## Proteome of a ciliated mouse inner medullary collecting duct (mIMCD3) subclone (1 to 272 of 5450)

mIMCD3 is a mouse kidney epithelial cell line derived from the inner medullary collecting duct. Many of its cells carry a primary cilium, a sensory organelle whose defects cause kidney ciliopathies such as nephronophthisis. This subclone was grown from a single sorted cell and chosen because most of its cells are ciliated. Whole cells were lysed in urea and analysed by label-free data-independent acquisition.

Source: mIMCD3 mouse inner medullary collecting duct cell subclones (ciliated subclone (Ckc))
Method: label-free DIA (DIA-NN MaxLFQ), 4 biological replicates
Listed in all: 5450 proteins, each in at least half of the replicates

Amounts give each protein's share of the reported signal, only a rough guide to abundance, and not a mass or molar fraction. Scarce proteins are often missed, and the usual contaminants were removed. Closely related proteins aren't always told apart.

1. Histone H2AX (H2ax) [81000 ppm]
2. Elongation factor 1-alpha 1 (Eef1a1) [21000 ppm]
3. Actin, cytoplasmic 1 (Actb/Actg1) [20000 ppm]
4. Histone H4 (H4c1) [11000 ppm]
5. Glyceraldehyde-3-phosphate dehydrogenase (Gapdh) [11000 ppm]
6. 60 kDa heat shock protein, mitochondrial (Hspd1) [7700 ppm]
7. Endoplasmin (Hsp90b1) [6900 ppm]
8. Heat shock protein HSP 90-beta (Hsp90ab1) [6100 ppm]
9. Heat shock protein beta-1 (Hspb1) [6100 ppm]
10. Malate dehydrogenase, mitochondrial (Mdh2) [6000 ppm]
11. 10 kDa heat shock protein, mitochondrial (Hspe1) [5900 ppm]
12. Tubulin beta-5 chain (Tubb5) [5900 ppm]
13. Heat shock cognate 71 kDa protein (Hspa8) [5800 ppm]
14. ATP synthase F(1) complex subunit alpha, mitochondrial (Atp5f1a) [5800 ppm]
15. Heat shock protein HSP 90-alpha (Hsp90aa1) [5800 ppm]
16. ATP synthase F(1) complex catalytic subunit beta, mitochondrial (Atp5f1b) [5600 ppm]
17. Endoplasmic reticulum chaperone BiP (Hspa5) [5500 ppm]
18. 14-3-3 protein gamma (Ywhag) [5400 ppm]
19. GTP-binding nuclear protein Ran (Ran) [5100 ppm]
20. Tubulin alpha-1C chain (Tuba1c) [5000 ppm]
21. Nucleophosmin (Npm1) [4700 ppm]
22. Small ribosomal subunit protein uS2 (Rpsa) [4700 ppm]
23. Splicing factor, proline- and glutamine-rich (Sfpq) [4100 ppm]
24. Protein disulfide-isomerase A3 (Pdia3) [4000 ppm]
25. Serine/arginine-rich splicing factor 6 (Srsf6) [3800 ppm]
26. Heterogeneous nuclear ribonucleoprotein F (Hnrnpf) [3800 ppm]
27. Heterogeneous nuclear ribonucleoprotein U (Hnrnpu) [3700 ppm]
28. Histone H1.2 (H1-2) [3700 ppm]
29. Elongation factor 2 (Eef2) [3600 ppm]
30. Large ribosomal subunit protein uL15 (Rpl27a) [3300 ppm]
31. Serine hydroxymethyltransferase, mitochondrial (Shmt2) [3300 ppm]
32. Eukaryotic initiation factor 4A-I (Eif4a1) [3200 ppm]
33. Small ribosomal subunit protein eS25 (Rps25) [3200 ppm]
34. Small ribosomal subunit protein eS21 (Rps21) [3100 ppm]
35. Tropomyosin alpha-1 chain (Tpm1) [3100 ppm]
36. Keratin, type II cytoskeletal 8 (Krt8) [3100 ppm]
37. Large ribosomal subunit protein uL2 (Rpl8) [3000 ppm]
38. Histone H2B type 1-B (H2bc3) [3000 ppm]
39. Stress-70 protein, mitochondrial (Hspa9) [3000 ppm]
40. Heterogeneous nuclear ribonucleoproteins A2/B1 (Hnrnpa2b1) [3000 ppm]
41. Heterogeneous nuclear ribonucleoprotein M (Hnrnpm) [3000 ppm]
42. Vimentin (Vim) [2900 ppm]
43. Pyruvate kinase PKM (Pkm) [2800 ppm]
44. Nucleolin (Ncl) [2700 ppm]
45. D-3-phosphoglycerate dehydrogenase (Phgdh) [2700 ppm]
46. Histone H1.4 (H1-4) [2700 ppm]
47. 14-3-3 protein zeta/delta (Ywhaz) [2700 ppm]
48. Serine/arginine-rich splicing factor 3 (Srsf3) [2600 ppm]
49. ATP-dependent RNA helicase DDX39A (Ddx39a) [2500 ppm]
50. Elongation factor 1-delta (Eef1d) [2500 ppm]
51. Large ribosomal subunit protein uL30 (Rpl7) [2400 ppm]
52. Heterogeneous nuclear ribonucleoprotein A1 (Hnrnpa1) [2400 ppm]
53. Poly(rC)-binding protein 1 (Pcbp1) [2300 ppm]
54. Large ribosomal subunit protein eL36 (Rpl36) [2300 ppm]
55. Lamin-B1 (Lmnb1) [2200 ppm]
56. Cofilin-1 (Cfl1) [2200 ppm]
57. Large ribosomal subunit protein eL15 (Rpl15) [2200 ppm]
58. Keratin, type I cytoskeletal 19 (Krt19) [2200 ppm]
59. Annexin A1 (Anxa1) [2200 ppm]
60. T-complex protein 1 subunit theta (Cct8) [2100 ppm]
61. Large ribosomal subunit protein eL6 (Rpl6) [2100 ppm]
62. Keratin, type II cytoskeletal 7 (Krt7) [2100 ppm]
63. Histone H2A type 2-A (Hist2h2aa1) [2000 ppm]
64. Small ribosomal subunit protein eS27 (Rps27) [2000 ppm]
65. Small ribosomal subunit protein eS4 (Rps4x) [2000 ppm]
66. Large ribosomal subunit protein eL31 (Rpl31) [2000 ppm]
67. Profilin-1 (Pfn1) [2000 ppm]
68. Elongation factor 1-beta (Eef1b) [2000 ppm]
69. Keratin, type I cytoskeletal 18 (Krt18) [2000 ppm]
70. Nucleoside diphosphate kinase B (Nme2) [1900 ppm]
71. Large ribosomal subunit protein uL18 (Rpl5) [1900 ppm]
72. Histone H2A type 1-K (H2ac15) [1900 ppm]
73. Elongation factor 1-gamma (Eef1g) [1900 ppm]
74. Calreticulin (Calr) [1900 ppm]
75. Aspartate aminotransferase, mitochondrial (Got2) [1900 ppm]
76. Myosin-9 (Myh9) [1900 ppm]
77. Prosaposin (Psap) [1800 ppm]
78. Small ribosomal subunit protein uS13 (Rps18) [1800 ppm]
79. Large ribosomal subunit protein P2 (Rplp2) [1800 ppm]
80. Transgelin-2 (Tagln2) [1800 ppm]
81. Large ribosomal subunit protein eL27 (Rpl27) [1800 ppm]
82. Small ribosomal subunit protein eS12 (Rps12) [1800 ppm]
83. Large ribosomal subunit protein uL16 (Rpl10) [1800 ppm]
84. Superoxide dismutase [Cu-Zn] (Sod1) [1800 ppm]
85. Small ribosomal subunit protein eS1 (Rps3a) [1800 ppm]
86. Small ribosomal subunit protein uS5 (Rps2) [1800 ppm]
87. Polypyrimidine tract-binding protein 1 (Ptbp1) [1700 ppm]
88. Small ribosomal subunit protein uS4 (Rps9) [1700 ppm]
89. Importin subunit beta-1 (Kpnb1) [1700 ppm]
90. Annexin A3 (Anxa3) [1700 ppm]
91. Heterogeneous nuclear ribonucleoprotein L (Hnrnpl) [1700 ppm]
92. Phosphoserine aminotransferase (Psat1) [1700 ppm]
93. Small ribosomal subunit protein uS10 (Rps20) [1700 ppm]
94. Histone H1.5 (H1-5) [1700 ppm]
95. Citrate synthase, mitochondrial (Cs) [1700 ppm]
96. Serine/arginine-rich splicing factor 7 (Srsf7) [1700 ppm]
97. ADP/ATP translocase 2 (Slc25a5) [1600 ppm]
98. Small ribosomal subunit protein uS15 (Rps13) [1600 ppm]
99. Probable ATP-dependent RNA helicase DDX5 (Ddx5) [1600 ppm]
100. Large ribosomal subunit protein uL5 (Rpl11) [1600 ppm]
101. Protein disulfide-isomerase (P4hb) [1600 ppm]
102. Large ribosomal subunit protein uL4 (Rpl4) [1600 ppm]
103. Heterogeneous nuclear ribonucleoprotein K (Hnrnpk) [1500 ppm]
104. Large ribosomal subunit protein eL8 (Rpl7a) [1500 ppm]
105. Large ribosomal subunit protein eL18 (Rpl18) [1500 ppm]
106. Annexin A2 (Anxa2) [1500 ppm]
107. Prostaglandin E synthase 3 (Ptges3) [1500 ppm]
108. Large ribosomal subunit protein uL10 (Rplp0) [1500 ppm]
109. Large ribosomal subunit protein uL11 (Rpl12) [1400 ppm]
110. Glucosidase 2 subunit beta (Prkcsh) [1400 ppm]
111. Peptidyl-prolyl cis-trans isomerase A (Ppia) [1400 ppm]
112. Poly(rC)-binding protein 2 (Pcbp2) [1400 ppm]
113. Moesin (Msn) [1300 ppm]
114. Deoxynucleotidyltransferase terminal-interacting protein 2 (Dnttip2) [1300 ppm]
115. 14-3-3 protein epsilon (Ywhae) [1300 ppm]
116. Large ribosomal subunit protein eL42 (Rpl36a) [1300 ppm]
117. Galectin-1 (Lgals1) [1300 ppm]
118. Small ribosomal subunit protein eS28 (Rps28) [1300 ppm]
119. Cathepsin D (Ctsd) [1300 ppm]
120. Small ribosomal subunit protein uS3 (Rps3) [1300 ppm]
121. Kinesin-1 heavy chain (Kif5b) [1300 ppm]
122. Heterogeneous nuclear ribonucleoprotein H (Hnrnph1) [1300 ppm]
123. Heterogeneous nuclear ribonucleoprotein A/B (Hnrnpab) [1200 ppm]
124. Protein S100-A11 (S100a11) [1200 ppm]
125. Large ribosomal subunit protein eL14 (Rpl14) [1200 ppm]
126. L-lactate dehydrogenase A chain (Ldha) [1200 ppm]
127. Ubiquitin-like FUBI-ribosomal protein eS30 fusion protein (Fau) [1200 ppm]
128. Myosin regulatory light chain 12B (Myl12b) [1200 ppm]
129. Small nuclear ribonucleoprotein E (Snrpe) [1200 ppm]
130. T-complex protein 1 subunit alpha (Tcp1) [1200 ppm]
131. Small ribosomal subunit protein eS10 (Rps10) [1200 ppm]
132. 14-3-3 protein theta (Ywhaq) [1200 ppm]
133. Large ribosomal subunit protein eL13 (Rpl13) [1200 ppm]
134. Adenylate kinase 2, mitochondrial (Ak2) [1200 ppm]
135. Ran-specific GTPase-activating protein (Ranbp1) [1200 ppm]
136. Proliferating cell nuclear antigen (Pcna) [1200 ppm]
137. Large ribosomal subunit protein eL34 (Rpl34) [1200 ppm]
138. Small nuclear ribonucleoprotein Sm D3 (Snrpd3) [1200 ppm]
139. Small nuclear ribonucleoprotein Sm D2 (Snrpd2) [1200 ppm]
140. Large ribosomal subunit protein uL3 (Rpl3) [1200 ppm]
141. Pre-mRNA-processing factor 19 (Prpf19) [1200 ppm]
142. Reticulon-4 (Rtn4) [1200 ppm]
143. Peroxiredoxin-1 (Prdx1) [1100 ppm]
144. Guanine nucleotide-binding protein G(I)/G(S)/G(T) subunit beta-2 (Gnb2) [1100 ppm]
145. Small ribosomal subunit protein eS17 (Rps17) [1100 ppm]
146. Prohibitin-2 (Phb2) [1100 ppm]
147. Clathrin heavy chain 1 (Cltc) [1100 ppm]
148. Histone H2A.Z (H2az1/H2az2) [1100 ppm]
149. Thioredoxin-dependent peroxide reductase, mitochondrial (Prdx3) [1100 ppm]
150. Small ribosomal subunit protein eS8 (Rps8) [1100 ppm]
151. Cytochrome b-c1 complex subunit 1, mitochondrial (Uqcrc1) [1100 ppm]
152. Prelamin-A/C (Lmna) [1100 ppm]
153. Proliferation-associated protein 2G4 (Pa2g4) [1100 ppm]
154. Prohibitin 1 (Phb1) [1100 ppm]
155. Large ribosomal subunit protein eL33 (Rpl35a) [1100 ppm]
156. Small nuclear ribonucleoprotein Sm D1 (Snrpd1) [1100 ppm]
157. Protein disulfide-isomerase A6 (Pdia6) [1000 ppm]
158. Small nuclear ribonucleoprotein-associated protein B (Snrpb) [1000 ppm]
159. Large ribosomal subunit protein uL14 (Rpl23) [1000 ppm]
160. Delta-1-pyrroline-5-carboxylate synthase (Aldh18a1) [1000 ppm]
161. Glutathione S-transferase Mu 1 (Gstm1) [1000 ppm]
162. Far upstream element-binding protein 2 (Khsrp) [1000 ppm]
163. WD repeat-containing protein 1 (Wdr1) [1000 ppm]
164. Eukaryotic translation initiation factor 6 (Eif6) [1000 ppm]
165. Cytochrome c oxidase subunit 5B, mitochondrial (Cox5b) [1000 ppm]
166. Eukaryotic translation initiation factor 4B (Eif4b) [1000 ppm]
167. Heterogeneous nuclear ribonucleoproteins C1/C2 (Hnrnpc) [990 ppm]
168. Filamin-B (Flnb) [990 ppm]
169. Glutathione S-transferase P 1 (Gstp1) [980 ppm]
170. Long-chain specific acyl-CoA dehydrogenase, mitochondrial (Acadl) [970 ppm]
171. Non-POU domain-containing octamer-binding protein (Nono) [960 ppm]
172. Annexin A5 (Anxa5) [960 ppm]
173. Polyadenylate-binding protein 1 (Pabpc1) [960 ppm]
174. Myosin light polypeptide 6 (Myl6) [940 ppm]
175. Calumenin (Calu) [930 ppm]
176. Phosphoglycerate kinase 1 (Pgk1) [930 ppm]
177. Thioredoxin (Txn) [920 ppm]
178. Neutral alpha-glucosidase AB (Ganab) [920 ppm]
179. Integrin beta-1 (Itgb1) [910 ppm]
180. RNA-binding protein FXR1 (Fxr1) [900 ppm]
181. Small nuclear ribonucleoprotein F (Snrpf) [890 ppm]
182. Alpha-crystallin B chain (Cryab) [880 ppm]
183. Filamin-A (Flna) [880 ppm]
184. T-complex protein 1 subunit epsilon (Cct5) [870 ppm]
185. Eukaryotic initiation factor 4A-III (Eif4a3) [870 ppm]
186. Dihydrolipoyl dehydrogenase, mitochondrial (Dld) [860 ppm]
187. Splicing factor U2AF 35 kDa subunit (U2af1) [850 ppm]
188. Small ribosomal subunit protein eS6 (Rps6) [840 ppm]
189. Large ribosomal subunit protein eL30 (Rpl30) [840 ppm]
190. RNA-binding protein 3 (Rbm3) [840 ppm]
191. Ras-related protein Rab-11B (Rab11b) [830 ppm]
192. DNA replication licensing factor MCM7 (Mcm7) [830 ppm]
193. Barrier-to-autointegration factor (Banf1) [830 ppm]
194. 26S proteasome regulatory subunit 8 (Psmc5) [820 ppm]
195. Peptidyl-prolyl cis-trans isomerase FKBP4 (Fkbp4) [820 ppm]
196. Peroxiredoxin-6 (Prdx6) [820 ppm]
197. T-complex protein 1 subunit zeta (Cct6a) [820 ppm]
198. rRNA 2'-O-methyltransferase fibrillarin (Fbl) [810 ppm]
199. Ras GTPase-activating protein-binding protein 2 (G3bp2) [810 ppm]
200. Isocitrate dehydrogenase [NADP], mitochondrial (Idh2) [810 ppm]
201. Solute carrier family 25 member 3 (Slc25a3) [800 ppm]
202. TAR DNA-binding protein 43 (Tardbp) [800 ppm]
203. T-complex protein 1 subunit gamma (Cct3) [800 ppm]
204. T-complex protein 1 subunit beta (Cct2) [790 ppm]
205. Peroxiredoxin-5, mitochondrial (Prdx5) [790 ppm]
206. Alpha-actinin-4 (Actn4) [790 ppm]
207. Heterogeneous nuclear ribonucleoprotein D0 (Hnrnpd) [790 ppm]
208. T-complex protein 1 subunit delta (Cct4) [780 ppm]
209. Elongation factor Tu, mitochondrial (Tufm) [770 ppm]
210. Small ribosomal subunit protein uS9 (Rps16) [770 ppm]
211. Aconitate hydratase, mitochondrial (Aco2) [770 ppm]
212. Y-box-binding protein 1 (Ybx1) [770 ppm]
213. T-complex protein 1 subunit eta (Cct7) [760 ppm]
214. RNA-binding protein with serine-rich domain 1 (Rnps1) [760 ppm]
215. Large ribosomal subunit protein uL22 (Rpl17) [760 ppm]
216. Peroxiredoxin-4 (Prdx4) [760 ppm]
217. Adenosylhomocysteinase (Ahcy) [760 ppm]
218. Small ribosomal subunit protein RACK1 (Rack1) [760 ppm]
219. Nucleolar and coiled-body phosphoprotein 1 (Nolc1) [750 ppm]
220. Histone-binding protein RBBP7 (Rbbp7) [740 ppm]
221. Phosphoglycerate mutase 1 (Pgam1) [740 ppm]
222. Transketolase (Tkt) [730 ppm]
223. Sodium/potassium-transporting ATPase subunit alpha-1 (Atp1a1) [730 ppm]
224. Fructose-bisphosphate aldolase A (Aldoa) [730 ppm]
225. Peroxiredoxin-2 (Prdx2) [730 ppm]
226. Triosephosphate isomerase (Tpi1) [720 ppm]
227. RuvB-like 2 (Ruvbl2) [720 ppm]
228. Peptidyl-prolyl cis-trans isomerase B (Ppib) [720 ppm]
229. Histone H1.0 (H1-0) [720 ppm]
230. High mobility group protein B1 (Hmgb1) [710 ppm]
231. Small ribosomal subunit protein uS7 (Rps5) [710 ppm]
232. Small ribosomal subunit protein uS14 (Rps29) [710 ppm]
233. Serine/arginine-rich splicing factor 2 (Srsf2) [700 ppm]
234. Cytochrome c oxidase subunit NDUFA4 (Ndufa4) [700 ppm]
235. Transitional endoplasmic reticulum ATPase (Vcp) [690 ppm]
236. ATP synthase F(1) complex subunit epsilon, mitochondrial (Atp5f1e) [690 ppm]
237. Cell division control protein 42 homolog (Cdc42) [680 ppm]
238. Proteasome subunit alpha type-1 (Psma1) [680 ppm]
239. Plectin (Plec) [680 ppm]
240. Acidic leucine-rich nuclear phosphoprotein 32 family member A (Anp32a) [670 ppm]
241. Stress-induced-phosphoprotein 1 (Stip1) [670 ppm]
242. Heterogeneous nuclear ribonucleoprotein A3 (Hnrnpa3) [660 ppm]
243. Staphylococcal nuclease domain-containing protein 1 (Snd1) [660 ppm]
244. Large ribosomal subunit protein eL22 (Rpl22) [650 ppm]
245. Chloride intracellular channel protein 1 (Clic1) [650 ppm]
246. Brain acid soluble protein 1 (Basp1) [650 ppm]
247. Small ribosomal subunit protein uS17 (Rps11) [650 ppm]
248. Serine/arginine-rich splicing factor 1 (Srsf1) [650 ppm]
249. Heat shock protein 75 kDa, mitochondrial (Trap1) [640 ppm]
250. Ras-related protein Rap-1A (Rap1a) [630 ppm]
251. Trifunctional purine biosynthetic protein adenosine-3 (Gart) [630 ppm]
252. Non-selective voltage-gated ion channel VDAC1 (Vdac1) [630 ppm]
253. Bifunctional glutamate/proline--tRNA ligase (Eprs1) [620 ppm]
254. Transcription intermediary factor 1-beta (Trim28) [620 ppm]
255. Small ubiquitin-related modifier 1 (Sumo1) [620 ppm]
256. Serine/threonine-protein phosphatase 2A 65 kDa regulatory subunit A alpha isoform (Ppp2r1a) [620 ppm]
257. Proteasome subunit beta type-6 (Psmb6) [620 ppm]
258. Phosphoenolpyruvate carboxykinase [GTP], mitochondrial (Pck2) [620 ppm]
259. Integrin alpha-3 (Itga3) [610 ppm]
260. ADP/ATP translocase 1 (Slc25a4) [610 ppm]
261. Lysine--tRNA ligase (Kars1) [610 ppm]
262. ATP synthase peripheral stalk subunit F6, mitochondrial (Atp5pf) [610 ppm]
263. Thioredoxin domain-containing protein 12 (Txndc12) [600 ppm]
264. Myb-binding protein 1A (Mybbp1a) [600 ppm]
265. Large ribosomal subunit protein eL20 (Rpl18a) [600 ppm]
266. Guanine nucleotide-binding protein G(i) subunit alpha-2 (Gnai2) [600 ppm]
267. Ezrin (Ezr) [600 ppm]
268. DNA replication licensing factor MCM2 (Mcm2) [590 ppm]
269. Poly(U)-binding-splicing factor PUF60 (Puf60) [590 ppm]
270. Src substrate cortactin (Cttn) [590 ppm]
271. Eukaryotic translation initiation factor 3 subunit L (Eif3l) [590 ppm]
272. Myelin expression factor 2 (Myef2) [590 ppm]

The top of the list is histones, translation factors, glycolytic enzymes, chaperones and splicing factors, as expected for a proliferating cultured cell line. Keratin 8 and vimentin are both among the abundant proteins, consistent with a simple epithelium adapted to culture.